**COLEC10 (Collectin subfamily member 10), Sus scrofa [A0A287ATF0]**

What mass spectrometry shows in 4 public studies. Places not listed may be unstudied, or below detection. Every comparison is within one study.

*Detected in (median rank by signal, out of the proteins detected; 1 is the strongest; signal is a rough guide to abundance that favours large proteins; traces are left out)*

- blood plasma | rank 240 of 1000 (1 study)
- granulosa cells | rank 1200 of 3100 (1 study)
- liver | rank 3500 of 5600 (1 study)

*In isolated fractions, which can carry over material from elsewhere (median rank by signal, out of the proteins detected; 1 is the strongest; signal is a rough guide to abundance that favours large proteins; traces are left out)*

- blood plasma, depleted of abundant proteins | rank 320 of 1100 (1 study)